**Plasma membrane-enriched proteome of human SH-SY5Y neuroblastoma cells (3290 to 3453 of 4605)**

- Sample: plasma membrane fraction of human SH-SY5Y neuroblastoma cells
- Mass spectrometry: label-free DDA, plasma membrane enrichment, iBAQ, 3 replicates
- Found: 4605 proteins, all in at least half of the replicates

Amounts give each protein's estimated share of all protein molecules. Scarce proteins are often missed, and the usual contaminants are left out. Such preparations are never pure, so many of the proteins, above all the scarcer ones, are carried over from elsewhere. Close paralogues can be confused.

| rank | symbol | accession | protein name | abundance (ppm) | seen in |
| --- | --- | --- | --- | --- | --- |
| 3290 | PPP6C | O00743 | Serine/threonine-protein phosphatase 6 catalytic subunit | 5.6 | 3/3 |
| 3291 | CD46 | P15529 | Membrane cofactor protein | 5.6 | 3/3 |
| 3292 | LPP | Q93052 | Lipoma-preferred partner | 5.6 | 3/3 |
| 3293 | PSMD5 | Q16401 | 26S proteasome non-ATPase regulatory subunit 5 | 5.6 | 3/3 |
| 3294 | WDR82 | Q6UXN9 | WD repeat-containing protein 82 | 5.6 | 3/3 |
| 3295 | DHPS | P49366 | Deoxyhypusine synthase | 5.6 | 3/3 |
| 3296 | ASPSCR1 | Q9BZE9 | Tether containing UBX domain for GLUT4 | 5.6 | 3/3 |
| 3297 | STRN3 | Q13033 | Striatin-3 | 5.6 | 3/3 |
| 3298 | PLEC | Q15149 | Plectin | 5.6 | 3/3 |
| 3299 | BIN1 | O00499 | Myc box-dependent-interacting protein 1 | 5.6 | 3/3 |
| 3300 | ADGRA2 | Q96PE1 | Adhesion G protein-coupled receptor A2 | 5.6 | 3/3 |
| 3301 | MFSD8 | Q8NHS3 | Major facilitator superfamily domain-containing protein 8 | 5.5 | 3/3 |
| 3302 | MTHFD2 | P13995 | Bifunctional methylenetetrahydrofolate dehydrogenase/cyclohydrolase, mitochondrial | 5.5 | 2/3 |
| 3303 | DECR1 | Q16698 | 2,4-dienoyl-CoA reductase [(3E)-enoyl-CoA-producing], mitochondrial | 5.5 | 3/3 |
| 3304 | TMOD2 | Q9NZR1 | Tropomodulin-2 | 5.5 | 2/3 |
| 3305 | DDX46 | Q7L014 | Probable ATP-dependent RNA helicase DDX46 | 5.5 | 3/3 |
| 3306 | MSTO1 | Q9BUK6 | Protein misato homolog 1 | 5.5 | 3/3 |
| 3307 | EEA1 | Q15075 | Early endosome antigen 1 | 5.5 | 3/3 |
| 3308 | RBM4/RBM4B | Q9BWF3 | RNA-binding protein 4 | 5.5 | 2/3 |
| 3309 | VPS26C | O14972 | Vacuolar protein sorting-associated protein 26C | 5.5 | 3/3 |
| 3310 | STAT3 | P40763 | Signal transducer and activator of transcription 3 | 5.5 | 3/3 |
| 3311 | SPATS2 | Q86XZ4 | Spermatogenesis-associated serine-rich protein 2 | 5.5 | 2/3 |
| 3312 | BORCS8 | Q96FH0 | BLOC-1-related complex subunit 8 | 5.4 | 2/3 |
| 3313 | MARCHF6 | O60337 | E3 ubiquitin-protein ligase MARCHF6 | 5.4 | 3/3 |
| 3314 | RGMB | Q6NW40 | Repulsive guidance molecule B | 5.4 | 3/3 |
| 3315 | NCS1 | P62166 | Neuronal calcium sensor 1 | 5.4 | 3/3 |
| 3316 | CYRIA | Q9H0Q0 | CYFIP-related Rac1 interactor A | 5.4 | 2/3 |
| 3317 | EPN2 | O95208 | Epsin-2 | 5.4 | 3/3 |
| 3318 | AKR7A2 | O43488 | Aflatoxin B1 aldehyde reductase member 2 | 5.4 | 3/3 |
| 3319 | GCH1 | P30793 | GTP cyclohydrolase 1 | 5.4 | 3/3 |
| 3320 | OSBPL1A | Q9BXW6 | Oxysterol-binding protein-related protein 1 | 5.4 | 3/3 |
| 3321 | KIRREL1 | Q96J84 | Kin of IRRE-like protein 1 | 5.4 | 2/3 |
| 3322 | MIA2 | Q96PC5 | Melanoma inhibitory activity protein 2 | 5.4 | 3/3 |
| 3323 | PMPCB | O75439 | Mitochondrial-processing peptidase subunit beta | 5.4 | 3/3 |
| 3324 | SLC25A19 | Q9HC21 | Mitochondrial thiamine pyrophosphate carrier | 5.3 | 3/3 |
| 3325 | FAM234B | A2RU67 | Protein FAM234B | 5.3 | 3/3 |
| 3326 | RECQL | P46063 | ATP-dependent DNA helicase Q1 | 5.3 | 3/3 |
| 3327 | SLC7A11 | Q9UPY5 | Cystine/glutamate transporter | 5.3 | 3/3 |
| 3328 | DNAJC1 | Q96KC8 | DnaJ homolog subfamily C member 1 | 5.3 | 3/3 |
| 3329 | ACBD5 | Q5T8D3 | Acyl-CoA-binding domain-containing protein 5 | 5.3 | 3/3 |
| 3330 | MAGEA6/MAGEA3/MAGEA2/… | P43360 | Melanoma-associated antigen 6 | 5.3 | 2/3 |
| 3331 | TTC1 | Q99614 | Tetratricopeptide repeat protein 1 | 5.3 | 3/3 |
| 3332 | FERMT3 | Q86UX7 | Fermitin family homolog 3 | 5.3 | 3/3 |
| 3333 | CSGALNACT2 | Q8N6G5 | Chondroitin sulfate N-acetylgalactosaminyltransferase 2 | 5.3 | 3/3 |
| 3334 | WDR5 | P61964 | WD repeat-containing protein 5 | 5.3 | 2/3 |
| 3335 | PLD2 | O14939 | Phospholipase D2 | 5.2 | 3/3 |
| 3336 | TSR1 | Q2NL82 | Pre-rRNA-processing protein TSR1 homolog | 5.2 | 3/3 |
| 3337 | CTSL | P07711 | Procathepsin L | 5.2 | 2/3 |
| 3338 | SFXN2 | Q96NB2 | Sideroflexin-2 | 5.2 | 2/3 |
| 3339 | CHERP | Q8IWX8 | Calcium homeostasis endoplasmic reticulum protein | 5.2 | 2/3 |
| 3340 | GEMIN8 | Q9NWZ8 | Gem-associated protein 8 | 5.2 | 2/3 |
| 3341 | NLGN3 | Q9NZ94 | Neuroligin-3 | 5.2 | 3/3 |
| 3342 | WDR45B | Q5MNZ6 | WD repeat domain phosphoinositide-interacting protein 3 | 5.2 | 2/3 |
| 3343 | TFCP2 | Q12800 | Alpha-globin transcription factor CP2 | 5.2 | 3/3 |
| 3344 | PMM2 | O15305 | Phosphomannomutase 2 | 5.2 | 3/3 |
| 3345 | WDR36 | Q8NI36 | WD repeat-containing protein 36 | 5.2 | 2/3 |
| 3346 | MRPS9 | P82933 | Small ribosomal subunit protein uS9m | 5.2 | 3/3 |
| 3347 | DMTN | Q08495 | Dematin | 5.2 | 3/3 |
| 3348 | CHML | P26374 | Rab proteins geranylgeranyltransferase component A 2 | 5.2 | 3/3 |
| 3349 | CFAP298 | P57076 | Cilia- and flagella-associated protein 298 | 5.2 | 3/3 |
| 3350 | PNMA2 | Q9UL42 | Paraneoplastic antigen Ma2 | 5.2 | 2/3 |
| 3351 | PTPN2 | P17706 | Tyrosine-protein phosphatase non-receptor type 2 | 5.1 | 3/3 |
| 3352 | PAQR7 | Q86WK9 | Membrane progestin receptor alpha | 5.1 | 3/3 |
| 3353 | C1orf159 | Q96HA4 | Uncharacterized protein C1orf159 | 5.1 | 3/3 |
| 3354 | DRAP1 | Q14919 | Dr1-associated corepressor | 5.1 | 3/3 |
| 3355 | STEAP2 | Q8NFT2 | Metalloreductase STEAP2 | 5.1 | 3/3 |
| 3356 | DDX56 | Q9NY93 | Probable ATP-dependent RNA helicase DDX56 | 5.1 | 3/3 |
| 3357 | PPP1R7 | Q15435 | Protein phosphatase 1 regulatory subunit 7 | 5.1 | 3/3 |
| 3358 | KPNA1 | P52294 | Importin subunit alpha-5 | 5.1 | 3/3 |
| 3359 | RUFY3 | Q7L099 | Protein RUFY3 | 5.1 | 3/3 |
| 3360 | WASHC4 | Q2M389 | WASH complex subunit 4 | 5.1 | 3/3 |
| 3361 | KCTD12 | Q96CX2 | BTB/POZ domain-containing protein KCTD12 | 5.1 | 3/3 |
| 3362 | RCL1 | Q9Y2P8 | RNA 3'-terminal phosphate cyclase-like protein | 5.1 | 2/3 |
| 3363 | RANBP2 | P49792 | E3 SUMO-protein ligase RanBP2 | 5.1 | 3/3 |
| 3364 | HLA-C | P10321 | HLA class I histocompatibility antigen, C alpha chain | 5.1 | 3/3 |
| 3365 | CSK | P41240 | Tyrosine-protein kinase CSK | 5.1 | 3/3 |
| 3366 | STK3 | Q13188 | Serine/threonine-protein kinase 3 | 5.1 | 3/3 |
| 3367 | RDH13 | Q8NBN7 | Retinol dehydrogenase 13 | 5.1 | 3/3 |
| 3368 | LAS1L | Q9Y4W2 | Ribosomal biogenesis protein LAS1L | 5 | 2/3 |
| 3369 | RABL6 | Q3YEC7 | Rab-like protein 6 | 5 | 3/3 |
| 3370 | CSDE1 | O75534 | Cold shock domain-containing protein E1 | 5 | 3/3 |
| 3371 | USP7 | Q93009 | Ubiquitin carboxyl-terminal hydrolase 7 | 5 | 3/3 |
| 3372 | COG7 | P83436 | Conserved oligomeric Golgi complex subunit 7 | 5 | 3/3 |
| 3373 | TTC28 | Q96AY4 | Tetratricopeptide repeat protein 28 | 5 | 3/3 |
| 3374 | TAPT1 | Q6NXT6 | Transmembrane anterior posterior transformation protein 1 homolog | 5 | 3/3 |
| 3375 | ZRANB2 | O95218 | Zinc finger Ran-binding domain-containing protein 2 | 5 | 3/3 |
| 3376 | POMGNT2 | Q8NAT1 | Protein O-linked-mannose beta-1,4-N-acetylglucosaminyltransferase 2 | 5 | 3/3 |
| 3377 | PNKP | Q96T60 | Bifunctional polynucleotide phosphatase/kinase | 5 | 3/3 |
| 3378 | METTL9 | Q9H1A3 | Protein-L-histidine N-pros-methyltransferase | 5 | 2/3 |
| 3379 | RPE | Q96AT9 | Ribulose-phosphate 3-epimerase | 4.9 | 2/3 |
| 3380 | ELP3 | Q9H9T3 | Elongator complex protein 3 | 4.9 | 3/3 |
| 3381 | WASF1 | Q92558 | Actin-binding protein WASF1 | 4.9 | 2/3 |
| 3382 | ULK3 | Q6PHR2 | Serine/threonine-protein kinase ULK3 | 4.9 | 3/3 |
| 3383 | DDR1 | Q08345 | Epithelial discoidin domain-containing receptor 1 | 4.9 | 3/3 |
| 3384 | NQO1 | P15559 | NAD(P)H dehydrogenase [quinone] 1 | 4.9 | 2/3 |
| 3385 | DDX42 | Q86XP3 | ATP-dependent RNA helicase DDX42 | 4.9 | 3/3 |
| 3386 | ALS2CL | Q60I27 | ALS2 C-terminal-like protein | 4.9 | 2/3 |
| 3387 | ACBD3 | Q9H3P7 | Golgi resident protein GCP60 | 4.9 | 3/3 |
| 3388 | SLC25A29 | Q8N8R3 | Mitochondrial basic amino acids transporter | 4.9 | 2/3 |
| 3389 | RILPL1 | Q5EBL4 | RILP-like protein 1 | 4.9 | 2/3 |
| 3390 | CASD1 | Q96PB1 | N-acetylneuraminate (7)9-O-acetyltransferase | 4.9 | 3/3 |
| 3391 | PIGH | Q14442 | Phosphatidylinositol N-acetylglucosaminyltransferase subunit H | 4.9 | 2/3 |
| 3392 | SYNPO2 | Q9UMS6 | Synaptopodin-2 | 4.9 | 3/3 |
| 3393 | TRMT1L | Q7Z2T5 | tRNA (guanine(27)-N(2))-dimethyltransferase | 4.9 | 3/3 |
| 3394 | TTLL12 | Q14166 | Tubulin--tyrosine ligase-like protein 12 | 4.8 | 3/3 |
| 3395 | B4GALT7 | Q9UBV7 | Beta-1,4-galactosyltransferase 7 | 4.8 | 3/3 |
| 3396 | SDC4 | P31431 | Syndecan-4 | 4.8 | 2/3 |
| 3397 | UGGT2 | Q9NYU1 | UDP-glucose:glycoprotein glucosyltransferase 2 | 4.8 | 3/3 |
| 3398 | RSU1 | Q15404 | Ras suppressor protein 1 | 4.8 | 2/3 |
| 3399 | C1QL4 | Q86Z23 | Complement C1q-like protein 4 | 4.8 | 3/3 |
| 3400 | STOM | P27105 | Stomatin | 4.8 | 3/3 |
| 3401 | FANCI | Q9NVI1 | Fanconi anemia group I protein | 4.8 | 3/3 |
| 3402 | NELFB | Q8WX92 | Negative elongation factor B | 4.8 | 3/3 |
| 3403 | NTMT1 | Q9BV86 | N-terminal Xaa-Pro-Lys N-methyltransferase 1 | 4.8 | 3/3 |
| 3404 | ARMCX1 | Q9P291 | Armadillo repeat-containing X-linked protein 1 | 4.8 | 3/3 |
| 3405 | DCXR | Q7Z4W1 | L-xylulose reductase | 4.8 | 3/3 |
| 3406 | PRRC2C | Q9Y520 | Protein PRRC2C | 4.8 | 3/3 |
| 3407 | ARRB2 | P32121 | Beta-arrestin-2 | 4.8 | 3/3 |
| 3408 | SPRED1 | Q7Z699 | Sprouty-related, EVH1 domain-containing protein 1 | 4.8 | 3/3 |
| 3409 | TRIM13 | O60858 | E3 ubiquitin-protein ligase TRIM13 | 4.8 | 2/3 |
| 3410 | MCC | P23508 | Colorectal mutant cancer protein | 4.8 | 3/3 |
| 3411 | MELTF | P08582 | Melanotransferrin | 4.8 | 3/3 |
| 3412 | UBXN7 | O94888 | UBX domain-containing protein 7 | 4.8 | 3/3 |
| 3413 | GDAP2 | Q9NXN4 | Ganglioside-induced differentiation-associated protein 2 | 4.8 | 3/3 |
| 3414 | MAN1A1 | P33908 | Mannosyl-oligosaccharide 1,2-alpha-mannosidase IA | 4.8 | 3/3 |
| 3415 | STK4 | Q13043 | Serine/threonine-protein kinase 4 | 4.8 | 3/3 |
| 3416 | POLR3D | P05423 | DNA-directed RNA polymerase III subunit RPC4 | 4.7 | 3/3 |
| 3417 | SMAD4 | Q13485 | Mothers against decapentaplegic homolog 4 | 4.7 | 3/3 |
| 3418 | TXNIP | Q9H3M7 | Thioredoxin-interacting protein | 4.7 | 3/3 |
| 3419 | MRPL40 | Q9NQ50 | Large ribosomal subunit protein mL40 | 4.7 | 2/3 |
| 3420 | TIA1 | P31483 | Cytotoxic granule associated RNA binding protein TIA1 | 4.7 | 3/3 |
| 3421 | CCDC59 | Q9P031 | Thyroid transcription factor 1-associated protein 26 | 4.7 | 3/3 |
| 3422 | DRG2 | P55039 | Developmentally-regulated GTP-binding protein 2 | 4.7 | 3/3 |
| 3423 | PPIE | Q9UNP9 | Peptidyl-prolyl cis-trans isomerase E | 4.7 | 2/3 |
| 3424 | GRAMD1A | Q96CP6 | Protein Aster-A | 4.7 | 3/3 |
| 3425 | TXLNA | P40222 | Alpha-taxilin | 4.7 | 3/3 |
| 3426 | COA7 | Q96BR5 | Cytochrome c oxidase assembly factor 7 | 4.7 | 2/3 |
| 3427 | MTA2 | O94776 | Metastasis-associated protein MTA2 | 4.7 | 2/3 |
| 3428 | NANS | Q9NR45 | N-acetylneuraminate-9-phosphate synthase | 4.7 | 3/3 |
| 3429 | IFNAR1 | P17181 | Interferon alpha/beta receptor 1 | 4.7 | 3/3 |
| 3430 | STAG2 | Q8N3U4 | Cohesin subunit SA-2 | 4.7 | 3/3 |
| 3431 | CDK4 | P11802 | Cyclin-dependent kinase 4 | 4.6 | 2/3 |
| 3432 | GRSF1 | Q12849 | G-rich sequence factor 1 | 4.6 | 3/3 |
| 3433 | ZC3HC1 | Q86WB0 | Zinc finger C3HC-type protein 1 | 4.6 | 3/3 |
| 3434 | NEO1 | Q92859 | Neogenin | 4.6 | 3/3 |
| 3435 | PRPF4 | O43172 | U4/U6 small nuclear ribonucleoprotein Prp4 | 4.6 | 3/3 |
| 3436 | EIF2B4 | Q9UI10 | Translation initiation factor eIF2B subunit delta | 4.6 | 2/3 |
| 3437 | SLC37A4 | O43826 | Glucose-6-phosphate exchanger SLC37A4 | 4.6 | 2/3 |
| 3438 | PRPF40A | O75400 | Pre-mRNA-processing factor 40 homolog A | 4.6 | 2/3 |
| 3439 | DNAJC25 | Q9H1X3 | DnaJ homolog subfamily C member 25 | 4.6 | 2/3 |
| 3440 | CCDC22 | O60826 | Coiled-coil domain-containing protein 22 | 4.6 | 3/3 |
| 3441 | GRAMD4 | Q6IC98 | GRAM domain-containing protein 4 | 4.6 | 3/3 |
| 3442 | RNF149 | Q8NC42 | E3 ubiquitin-protein ligase RNF149 | 4.6 | 2/3 |
| 3443 | DUSP12 | Q9UNI6 | Dual specificity protein phosphatase 12 | 4.6 | 3/3 |
| 3444 | EXOC3 | O60645 | Exocyst complex component 3 | 4.6 | 3/3 |
| 3445 | RNASEH2A | O75792 | Ribonuclease H2 subunit A | 4.6 | 3/3 |
| 3446 | FAT4 | Q6V0I7 | Protocadherin Fat 4 | 4.6 | 3/3 |
| 3447 | C6orf89 | Q6UWU4 | Bombesin receptor-activated protein C6orf89 | 4.6 | 3/3 |
| 3448 | TANC1 | Q9C0D5 | Protein TANC1 | 4.5 | 3/3 |
| 3449 | DCP1A | Q9NPI6 | mRNA-decapping enzyme 1A | 4.5 | 3/3 |
| 3450 | NUP107 | P57740 | Nuclear pore complex protein Nup107 | 4.5 | 3/3 |
| 3451 | DDX20 | Q9UHI6 | Probable ATP-dependent RNA helicase DDX20 | 4.5 | 3/3 |
| 3452 | GTF3C5 | Q9Y5Q8 | General transcription factor 3C polypeptide 5 | 4.5 | 2/3 |
| 3453 | DHFR | P00374 | Dihydrofolate reductase | 4.5 | 2/3 |